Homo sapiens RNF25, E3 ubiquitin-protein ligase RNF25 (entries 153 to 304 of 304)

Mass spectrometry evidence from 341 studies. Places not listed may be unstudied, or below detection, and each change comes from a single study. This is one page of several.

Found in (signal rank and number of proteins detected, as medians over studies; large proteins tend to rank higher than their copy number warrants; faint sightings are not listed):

- Calu-3 cells (Homo sapiens with Severe acute respiratory syndrome coronavirus 2) — #4500 of 7400 (3 studies, 4000 to 4900)
- BT-474 cells — #4500 of 7300 (2 studies, 3000 to 5900)
- prefrontal cortex — #4800 of 8500 (1 study)
- 22Rv1 cells — #4100 of 6100 (2 studies, 3300 to 4900)
- pericytes (Homo sapiens with Severe acute respiratory syndrome coronavirus 2) — #4200 of 6500 (1 study)
- SK-N-BE(2) cells — #4100 of 6000 (1 study)
- iPSC-derived astrocytes (Homo sapiens with JC polyomavirus) — #4600 of 7600 (1 study)
- KBM-7 cells — #4600 of 7500 (1 study)
- HMy2.C1R cells — #4600 of 7700 (1 study)
- Jurkat cells — #4600 of 7700 (5 studies, 3400 to 4700)
- HFFF2 cells — #4300 of 6700 (1 study)
- QBI-293 cells — #4400 of 7000 (1 study)
- Caco-2 cells — #4500 of 7400 (1 study)
- MEG-01 cells — #4600 of 7400 (1 study)
- OCI-Ly1 cells — #4700 of 7900 (1 study)
- embryonic stem cells — #5100 of 9000 (3 studies, 4100 to 5500)
- midbrain organoids — #4200 of 6300 (1 study)
- white matter — #4500 of 6900 (1 study)
- A549-ACE2 cells (Homo sapiens with Severe acute respiratory syndrome coronavirus 2) — #4300 of 6300 (1 study)
- pericytes (Homo sapiens with Human immunodeficiency virus 1 with Severe acute respiratory syndrome coronavirus 2) — #4300 of 6500 (1 study)
- NALM-6 cells — #4900 of 8100 (1 study)
- A549-ACE2 cells — #4300 of 6300 (1 study)
- iPSC-derived neural cells — #5000 of 8300 (1 study)
- microglia — #4700 of 7200 (1 study)
- KM12C cells — #4500 of 6800 (1 study)
- U1 cells (Homo sapiens with Human immunodeficiency virus 1) — #4400 of 6400 (1 study)
- GAMG cells — #4600 of 7000 (2 studies, 4400 to 4800)
- cultured cancer cells — #5100 of 8300 (1 study)
- H441 cells — #4800 of 7600 (1 study)
- Calu-3 cells — #4800 of 7400 (2 studies)
- U937 cells — #4500 of 6400 (1 study)
- THP-1 cells — #4500 of 6400 (3 studies, 3000 to 4600)
- MCF10A cells — #4800 of 7400 (3 studies, 4400 to 4800)
- HaCaT cells — #5200 of 8400 (3 studies, 3300 to 5200)
- bone marrow mesenchymal stem cells — #4700 of 7100 (1 study)
- Flp-In T-REx 293 cells — #5200 of 8300 (1 study)
- giant cell tumor of bone cells — #4800 of 7000 (1 study)
- A431 cells — #5100 of 7900 (1 study)
- T-ALL cells — #4900 of 7500 (1 study)
- T-REx-293 cells — #5400 of 8900 (1 study)
- OPM-2 cells — #5300 of 8100 (1 study)
- colon organoids — #5100 of 7500 (1 study)
- A-498 cells — #5100 of 7400 (1 study)
- LNCaP cells — #5600 of 8800 (1 study)
- LP-1 cells — #5400 of 8100 (1 study)
- PSN1 cells — #5700 of 8900 (1 study)
- brain endothelial cells — #5600 of 8500 (1 study)
- kidney endothelial cells — #5600 of 8500 (1 study)
- lung endothelial cells — #5600 of 8500 (1 study)
- lung — #6000 of 9800 (2 studies, 6000 to 6100)
- iPSC-derived dopaminergic neurons — #5700 of 8800 (1 study)
- HT-29 cells — #5900 of 9100 (3 studies, 4000 to 6100)
- aortic endothelial cells — #5700 of 8600 (1 study)
- iPSC-derived macrophages — #5900 of 9100 (1 study)
- ARPE-19 cells — #5600 of 8300 (1 study)
- Merkel cell carcinoma xenograft tumor (Homo sapiens with Mus musculus) — #6400 of 11000 (1 study)
- cardiac endothelial cells — #5700 of 8400 (1 study)
- mammary xenograft tumor (Homo sapiens with Mus musculus) — #5700 of 8300 (1 study)
- endothelial colony forming cells — #5700 of 8300 (1 study)
- liver endothelial cells — #5800 of 8400 (1 study)
- KCNR cells — #6100 of 8700 (1 study)
- prostate cancer cells — #6400 of 9600 (1 study)
- NCI-H660 cells — #6500 of 9500 (1 study)
- iPSC-derived cardiomyocytes — #7300 of 11000 (1 study)

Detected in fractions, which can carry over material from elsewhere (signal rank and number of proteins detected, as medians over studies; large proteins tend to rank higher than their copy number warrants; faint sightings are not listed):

- IMR-90 cells, soluble fraction — #1600 of 7100 (1 study)

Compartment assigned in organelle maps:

- nucleus (UniProt gives cytoplasm) — U2OS cells, Flp-In 293 cells, CFBE41o- cells

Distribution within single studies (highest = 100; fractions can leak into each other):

- MDA-MB-157 cells 100, HCC38 cells 88, MCF7 cells 70, CAL-51 cells 62, down to SUM149PT cells 47
- RKO cells 100, induced pluripotent stem cells 60, HT-29 cells 54
- G-361 cells 100, SK-MEL-3 cells 91, RPMI-7951 cells 83, SK-MEL-1 cells 80, down to A375 cells 46
- A3 cells 100, Jurkat cells 48, MOLT-16 cells 45, KOPN-8 cells 45, down to ALL-PO cells 25
- SK-N-AS cells 100, CAL-33 cells 90, HEK293T cells 85, Jurkat cells 34
- HLF cells 100, PH5CH hepatocytes 75, HLE cells 56, SNU-182 cells 53, down to PLC/PRF/5 cells 33
- SK-MEL-147 cells 100, BLM cells 75, SK-MEL-2 cells 68, NCI-H2030 cells 59, down to K562 cells 26
- PANC-1 cells 100, MIA PaCa-2 cells 81, HPAC cells 54, SW1990 cells 53, down to AsPC-1 cells 20
- HLF cells 100, PH5CM-LTb1 cells 83, PH5CH cells 75, PH5CH-LTm cells 73, down to PLC/PRF/5 cells 33
- K562 cells 100, MOLM-16 cells 81, NOMO-1 cells 39
- fractions of HEK293T cells: REEP5-positive ER membrane vesicles 100, whole 56, microsomes 55

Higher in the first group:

- dBET6-resistant vs parental — human A1847 ovarian cancer cells — quantified only in dBET6-resistant (n=4)
- thalidomide-degrader-resistant vs parental — human A1847 ovarian cancer cells — quantified only in Thal-resistant (n=4)
- NS1 G184R vs NS1 G184 virus (dsRNA-binding mutant, F103/M106 background) — human A549 cells — quantified only in dsRBD mutant FM G184R (n=6)
- DZNep vs vehicle, SARS-CoV infected — human A549-ACE2 cells — 1.9× (n=4)
- DZNep vs vehicle, SARS-CoV infected — primary normal human bronchial epithelial cells (NHBE) grown in culture — 1.6× (n=6)
- SARS-CoV-2 infection (24 h) vs mock — human Calu-3 cells — 1.4× (n=3)
- cortical organoids (IDMA medium) vs undifferentiated iPSCs — 10-week cortical organoids differentiated from human induced pluripotent stem cells vs human induced pluripotent stem cells (UCLiOO017-A-1 line) — quantified only in IDMA organoid (n=3)
- covalent PIN1 inhibitor CL41 vs DMSO — cultured human cells — 1.3× (n=2)
- imatinib-resistant ImR vs parental K562, both drug-free — human K562 chronic myeloid leukemia cells and their imatinib-resistant derivative ImR — 1.4× (n=4)
- TGF-β1 (10 days) vs untreated — human MCF10A cells — 1.6× (n=2)
- 5 uM brequinar (7 days) vs DMSO — human PaTu-8902 pancreatic cancer cells — 1.6× (n=3)
- PC3 prostate cancer cells vs benign RWPE-1 cells, both in MEM — human PC3 prostate cancer cells vs human RWPE-1 benign prostate epithelial cells — 1.8× (n=3)
- ZNF217 knockout vs wild type — human RC-K8 lymphoma cell clones — 1.5× (n=4)
- 12 h after enzymatic dissociation vs undissociated monolayer — human induced pluripotent stem cell-derived retinal pigment epithelium monolayers — 1.3× (n=3)
- 1 nM R1881 for 28 h vs DMSO — human VCaP prostate cancer cells after 2 days in hormone-deprived medium — 1.9× (n=3)

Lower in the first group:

- 6 Gy irradiation (48 h) vs untreated, in PBRM1 knockout cells — human 1BR3-hTERT immortalized fibroblasts — 1.5× (n=2)
- prototypic OROV BeAn infection vs mock — brain organoids derived from human induced pluripotent stem cells — 2.1× (n=3)
- novel reassortant OROV infection vs mock — brain organoids derived from human induced pluripotent stem cells — 2× (n=3)
- SARS-CoV infection vs mock, both vehicle-treated — primary normal human bronchial epithelial cells (NHBE) grown in culture — 2× (n=6)
- NDUFAF4 knockout vs wild type — human HEK293T cells — 1.5× (n=3)
- Torin2 (24 h) vs DMSO — human HMC3 microglial cells — 1.8× (n=3)
- PSTK knockout vs wild type, both treated with BSO — human HT-1080 cells — 1.6× (n=5)
- PHD2 and GSTP1 double knockout vs control — human HT29 colorectal cancer cells — 1.5× (n=3)
- day 1 vs day 0 of neuronal differentiation — H9 human embryonic stem cells differentiating into induced neurons by NGN2 induction — 1.7× (n=2)
- day 2 vs day 0 of neuronal differentiation — H9 human embryonic stem cells differentiating into induced neurons by NGN2 induction — 1.6× (n=2)
- day 4 vs day 0 of neuronal differentiation — H9 human embryonic stem cells differentiating into induced neurons by NGN2 induction — 1.4× (n=2)
- day 6 vs day 0 of neuronal differentiation — H9 human embryonic stem cells differentiating into induced neurons by NGN2 induction — 1.3× (n=2); this study has 2 more such comparisons
- day 3 of neuronal differentiation vs undifferentiated iPSCs — human KOLF2.1J iPSCs differentiated into neurons in culture — 2.8× (n=5)
- day 5 vs day 3 of doxycycline-induced NGN3 differentiation — human NGN3-inducible iPSC-derived neurons (NGN3m line) differentiated in culture — quantified only in Day 3 (n=3)
- HSV-1 (MOI 1, 5 days) vs mock infection — human iPSC-derived (KOLF2.1J) neurons differentiated for 21 days — 1.6× (n=3)
- day 9 of differentiation vs day 0 iPSCs — human Ff-I01 iPSCs differentiated into hepatocyte-like cells in 2D culture — 1.6× (n=3)
- day 11 of differentiation vs day 0 iPSCs — human Ff-I01 iPSCs differentiated into hepatocyte-like cells in 2D culture — 2.5× (n=3)
- day 13 of differentiation vs day 0 iPSCs — human Ff-I01 iPSCs differentiated into hepatocyte-like cells in 2D culture — 2.6× (n=3)
- day 17 of differentiation vs day 0 iPSCs — human Ff-I01 iPSCs differentiated into hepatocyte-like cells in 2D culture — 3.4× (n=2)
- day 21 of differentiation vs day 0 iPSCs — human Ff-I01 iPSCs differentiated into hepatocyte-like cells in 2D culture — 2.4× (n=3)
- hepatocellular carcinoma tumor vs adjacent non-tumor tissue — liver tissue from patients with hepatocellular carcinoma — 3.3× (n=124)
- co-culture with neural progenitor cells vs spheroids alone — human MCF-7 breast cancer cells FACS-sorted from 3D spheroids — 1.8× (n=4)
- FT709 (10 µM, 24 h) vs DMSO — human MDA-MB-231 breast cancer cells — 1.8× (n=4)
- WEHI-092 (6 h) vs DMSO — human MDA-MB-231 breast cancer cells — 1.5× (n=5)
- JPH203 vs untreated — human MIA PaCa-2 pancreatic cancer cells — 1.9× (n=3)
- FT709 (10 µM, 24 h) vs DMSO — human MiaPaCa-2 pancreatic cancer cells — 1.9× (n=6)
- ALKAL2 with lorlatinib vs ALKAL2 alone, 24 h — human NB1 neuroblastoma cells — 1.5× (n=2)
- IFN-γ (48 h) vs no IFN-γ, both with negative control siRNA — human NCI-H1944 lung adenocarcinoma cells — 1.4× (n=3)
- SW620 vs SW480 cells — human SW620 colorectal adenocarcinoma cells vs human SW480 colorectal adenocarcinoma cells — 1.9× (n=3)
- MVA infection (12 h) vs mock-infected (12 h) — PMA-differentiated human THP-1 macrophages — 1.4× (n=2)
- MVA infection with cytosine arabinoside (12 h) vs mock-infected (12 h) — PMA-differentiated human THP-1 macrophages — 1.4× (n=2)
- heat-inactivated MVA (12 h) vs mock-infected (12 h) — PMA-differentiated human THP-1 macrophages — 1.3× (n=2)

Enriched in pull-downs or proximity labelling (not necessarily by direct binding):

- GFP-NRBP1 pull-down vs wild-type cells (no GFP), both treated with 0.5 M sorbitol for 30 min — anti-GFP pull-downs from human HEK293 cells — 2.2× (n=5, technical repeats)
- ubiquitin pull-down vs empty beads — Strep-Tactin pull-downs from human HEK293T cell lysate — quantified only in ubiquitin (n=3)
- ubiquitin bait vs empty beads — affinity enrichments from human SH-SY5Y cell extracts — quantified only in Ub (n=3)
- pS65-ubiquitin bait vs empty beads — affinity enrichments from human SH-SY5Y cell extracts — quantified only in pUb (n=3)
- non-hydrolyzable pS65-ubiquitin bait vs empty beads — affinity enrichments from human SH-SY5Y cell extracts — quantified only in nh-pUb (n=3)

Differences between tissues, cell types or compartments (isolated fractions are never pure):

- nucleus vs cytosol, resting cells — Homo sapiens CD4+ T cells — 3.8× lower (n=3)
- membrane/organelle fraction vs cytosol, resting cells — Homo sapiens CD4+ T cells — 2.3× lower (n=3)
- foreskin fibroblasts vs HS980 embryonic stem cells — Homo sapiens — 1.5× higher (n=3)
- HepG2 cells vs PH5CH hepatocytes — Homo sapiens — 1.9× lower (n=3)
- RKO cells vs iPSCs — Homo sapiens — 1.7× higher (n=3)

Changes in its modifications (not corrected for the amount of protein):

- S450 phosphorylation (Q96BH1): 30 min anti-IgM stimulation vs unstimulated, both with DMSO solvent — human BL-2 Burkitt lymphoma cells — 1.6× higher (n=2)
- S450 phosphorylation (Q96BH1): CRP-XL (10 µg/ml, 5 min) vs resting — washed blood platelets from healthy adult volunteers — 2.1× higher (n=5)
- S450 phosphorylation (Q96BH1): 10% serum (10 min) vs untreated — human BT-474 cells — 2.1× higher (n=4)
- S450 phosphorylation (Q96BH1): VEGFA (15 min) vs untreated — human coronary artery endothelial cells in culture — 2.6× higher (n=4)
- S450 phosphorylation (Q96BH1): 10% serum (10 min) vs untreated — human DLD-1 cells — 3.1× higher (n=4)
- S450 phosphorylation (Q96BH1): MRTX1257 (24 h) vs DMSO — human NCI-H358 lung cancer cells — 1.4× lower (n=4)
- S450 phosphorylation (Q96BH1): 10% serum (10 min) vs untreated — human HaCaT cells — 1.8× higher (n=4)
- S450 phosphorylation (Q96BH1): activation for 18 h vs unstimulated — human Jurkat T cells — 1.9× higher (n=3)
- S450 phosphorylation (Q96BH1): z-VAD-FMK added to carfilzomib vs carfilzomib alone — human MM.1S multiple myeloma cells — 1.9× higher (n=3)
- S450 phosphorylation (Q96BH1): cisplatin for 24 h vs untreated, V5 control cells — human OVCAR5 ovarian cancer cells — 2.4× lower (n=4)
- S450 phosphorylation (Q96BH1): cisplatin for 24 h vs untreated, V5-CT45 cells — human OVCAR5 ovarian cancer cells — 3.4× lower (n=4)
- S450 phosphorylation (Q96BH1): vvDD-IL2 vaccinia virus infection vs mock — human PANC-1 pancreatic carcinoma cells — 1.5× lower (n=4)
- S450 phosphorylation (Q96BH1): DYRK1B-SFB overexpression (doxycycline, 36 h) vs DYRK1B control line — human RPE1 epithelial cells — 1.8× higher (n=2)
- S450 phosphorylation (Q96BH1): SCF (8 min) vs untreated — human skin-derived mast cells cultured from skin — 2.4× higher (n=3)
- S450 phosphorylation (Q96BH1): SCF (30 min) vs untreated — human skin-derived mast cells cultured from skin — 2.1× higher (n=3)
- S450 phosphorylation (Q96BH1): SCF (8 min) vs untreated — human skin-derived mast cells cultured from foreskin tissue — 2.4× higher (n=3)
- S450 phosphorylation (Q96BH1): SCF (30 min) vs untreated — human skin-derived mast cells cultured from foreskin tissue — 2.1× higher (n=3)
- S450 phosphorylation (Q96BH1): LB-100 (4 µM, 12 h) vs untreated — human SW-480 colorectal adenocarcinoma cells — 4.2× higher (n=4)